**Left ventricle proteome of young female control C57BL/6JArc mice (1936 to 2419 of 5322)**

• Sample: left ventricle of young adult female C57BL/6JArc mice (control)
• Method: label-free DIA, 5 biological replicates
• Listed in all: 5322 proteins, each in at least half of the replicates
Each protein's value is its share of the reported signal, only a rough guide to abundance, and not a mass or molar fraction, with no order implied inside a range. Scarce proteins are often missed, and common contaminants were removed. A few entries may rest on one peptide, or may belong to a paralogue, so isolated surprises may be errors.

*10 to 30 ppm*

• Aar2
• Abat
• Abcb4
• Abcd1
• Abcf1
• Abhd16a
• Abhd18
• Ablim2
• Acaca
• Acbd3
• Ache
• Acy1
• Add1
• Add3
• Afg3l1
• Ago2
• Agrn
• Ahcyl1
• Aldh1b1
• Alkbh3
• Ankle2
• Ankrd1
• Ankrd6
• Anks1a
• Anp32e
• Antxr2
• Ap3s2
• Ap4e1
• Apex1
• Apoc1
• Appl1
• Aprt
• Arf4
• Arhgef1
• Arhgef7
• Arih1
• Arl8a
• Arpin
• Asah1
• Asb2
• Aspn
• Atg16l1
• Atp2b1
• Atp6v1d
• Atp6v1g1
• Atxn2
• Aurkaip1
• Azgp1
• Baz2a
• Bles03
• Bnip1
• Bub3
• Ca14
• Ca3
• Cab39
• Cab39l
• Camk2g
• Capg
• Capn1
• Caprin1
• Carnmt1
• Ccar2
• Ccdc124
• Ccdc127
• Ccdc51
• Ccpg1
• Ccs
• Ccser2
• Cd151
• Cd38
• Cd93
• Ces2e
• Cfb
• Cfi
• Chchd6
• Chmp2a
• Chmp5
• Ckap4
• Clasp1
• Clcc1
• Clint1
• Clptm1
• Cnbp
• Cnpy2
• Coa3
• Copg1
• Copg2
• Coro1b
• Coro1c
• Cotl1
• Cpne3
• Crkl
• Csde1
• Csnk1a1
• Csnk2a1
• Cspg4
• Ctps1
• Ctsa
• Ctsf
• Cul1
• Cul2
• Cutc
• Cyp4b1
• Czib
• D3Ertd751e
• Dars2
• Dbnl
• Dctn4
• Dcun1d2
• Ddx6
• Dek
• Dhrs7b
• Dnajb6
• Dnajc28
• Dnajc8
• Dnlz
• Dop1a
• Dpp3
• Dpt
• Dr1
• Drap1
• Drg2
• Dtymk
• Dynlt3
• Edc4
• Edf1
• Efr3a
• Eftud2
• Ehbp1l1
• Ehhadh
• Eif1ax
• Eif3i
• Eif3m
• Eif4a3
• Eif5
• Eif5b
• Eif6
• Emc2
• Emc4
• Emc6
• Emc7
• Emd
• Eno2
• Enoph1
• Entpd1
• Entpd2
• Epb42
• Eps15l1
• Eri3
• Esam
• Esyt1
• Faf1
• Fam114a2
• Fam98b
• Farsa
• Fbxo7
• Fmnl3
• Fmo2
• Fscn1
• Fsd2
• Gaa
• Galk2
• Galt
• Gatb
• Gcat
• Gclm
• Gda
• Gga1
• Ggct
• Glg1
• Gmppb
• Gnaq
• Gng12
• Gng5
• Gnpat
• Gnpda1
• Golga1
• Gorasp2
• Gspt1
• Gss
• Gstt1
• H3c1/H3c2
• Hacd1
• Hars2
• Hbb-y
• Hcfc1
• Hdac2
• Hdgfl3
• Herc4
• Hmbs
• Hnmt
• Hnrnpul1
• Hopx
• Hsd17b11
• Hsd17b12
• Hspa1b/Hspa1a
• Hspb3
• Hsph1
• Htatip2
• Huwe1
• Hyou1
• Iah1
• Igkv5-48
• Impdh2
• Inhca
• Inpp1
• Inpp5a
• Inppl1
• Iqgap1
• Irgm1
• Irs1
• Isg15
• Itpr1
• Itpr3
• Ivns1abp
• Kcnj11
• Kctd12
• Kif13a
• Kif3b
• Klhl31
• Klhl40
• Kpna3
• Kpna6
• Ksr2
• L3hypdh
• Lactb
• Lamtor2
• Lamtor5
• Lancl2
• Large1
• Ldah
• Lipt1
• Lipt2
• Lrba
• Lrrc39
• Lrrc57
• Lrrfip2
• Lsm3
• Lsm8
• Lyn
• Lypla2
• Lyrm7
• Maip1
• Map2k6
• Mapkapk2
• Mars2
• Mbnl2
• Mfge8
• Mfn2
• Mipep
• Mlf2
• Mob4
• Mrc1
• Mrpl1
• Mrpl10
• Mrpl27
• Mrpl3
• Mrpl32
• Mrpl54
• Mrps11
• Mrps15
• Mrps16
• Mrps24
• Mrps25
• Mrps35
• Mrps7
• Mtm1
• Mtrf1l
• Myadml2
• Myct1
• Myg1
• Mylk
• Naalad2
• Naga
• Nans
• Nap1l1
• Naprt
• Nars2
• Ncln
• Ndrg1
• Ndufaf5
• Nenf
• Nes
• Nif3l1
• Nomo1
• Nop56
• Nploc4
• Nrbp2
• Nt5c
• Nt5c3b
• Nudcd2
• Nudt13
• Nudt5
• Nudt6
• Nup93
• Ogt
• Oma1
• Ostf1
• P01644 Ig kappa chain V-V region HP R16.7
• Pafah1b2
• Pak2
• Pals2
• Parp1
• Pcyox1
• Pcyt1a
• Pdcd10
• Pdia4
• Pdpk1
• Pdxk
• Pepd
• Pex19
• Pex3
• Pfdn1
• Pfdn5
• Pfkp
• Pgam5
• Pgm2
• Pgrmc2
• Phc1
• Phka1
• Phkb
• Phkg1
• Phldb1
• Phyh
• Phyhd1
• Pi4ka
• Pin1
• Pnpla8
• Pon1
• Ppcs
• Ppip5k2
• Ppl
• Ppme1
• Ppox
• Ppp1r12c
• Ppp1r2
• Ppp2r5b
• Ppp6r3
• Prkcsh
• Prmt1
• Prmt5
• Prrc2c
• Psme3
• Psme4
• Pter
• Ptges3l
• Ptma
• Ptms
• Ptrh2
• Q6PIU9 Uncharacterized protein FLJ45252 homolog
• Rad50
• Ralgapb
• Rap2c
• Rars2
• Rasip1
• Rbbp7
• Rbm14
• Rer1
• Rexo2
• Rhoc
• Rhog
• Rmdn3
• Rnf7
• Rpl3
• RtcA
• Rtn1
• Ruvbl1
• Ruvbl2
• Safb
• Samhd1
• Scamp1
• Scarb2
• Sdcbp
• Sdsl
• Sec11a
• Sec61a1
• Selenoo
• Septin8
• Septin9
• Sfxn3
• Sh3glb2
• Slain2
• Slc25a34
• Slc29a1
• Slc35b2
• Slc35f6
• Slc8a2
• Slk
• Smim12
• Smpd2
• Snca
• Snrnp200
• Snrpb
• Snrpd3
• Snrpg
• Sntb2
• Spcs2
• Spcs3
• Srsf4
• Ssb
• Ssr1
• Ssr4
• Stat5b
• Steap3
• Stt3a
• Stx4
• Tbcel
• Tcea3
• Telo2
• Tfrc
• Thbd
• Them4
• Them6
• Thop1
• Timm17a
• Timm22
• Timm8b
• Tinagl1
• Tjp1
• Tm9sf3
• Tma7
• Tmed2
• Tmed5
• Tmed9
• Tmem161a
• Tmem186
• Tmem201
• Tmem256
• Tmem33
• Tmem41b
• Tmem43
• Tmod3
• Tmod4
• Tmprss13
• Tnni3k
• Tnpo1
• Tollip
• Tomm34
• Tpd52
• Tppp3
• Trabd
• Trappc3
• Trim42
• Trmt10c
• Tsn
• Ttc19
• Twf1
• Txndc12
• Uap1l1
• Uba2
• Ube2o
• Ube2r2
• Ube2v2
• Ube2z
• Ubfd1
• Ubl5
• Ubqln2
• Ubr4
• Uggt1
• Upf1
• Uqcc5
• Uso1
• Usp10
• Vamp2
• Vars2
• Vkorc1
• Vldlr
• Vps13c
• Vps26b
• Vps28
• Vps36
• Vps4a
• Vta1
• Vti1b
• Vwa1
• Wbp2
• Wipi1
• Wnk1
• Xirp2
• Xpo1
• Yif1b
• Ykt6
• Znf207
• Zyx